## Neurospora crassa NCU03126 HMG box domain-containing protein

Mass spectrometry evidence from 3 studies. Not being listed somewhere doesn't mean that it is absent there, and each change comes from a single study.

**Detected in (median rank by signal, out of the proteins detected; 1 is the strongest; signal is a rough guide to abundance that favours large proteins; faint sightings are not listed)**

* cultured cells; #510 of 3200 (2 studies, 390 to 640)
* conidia; #640 of 3600 (1 study)
* mycelium; #670 of 3600 (1 study)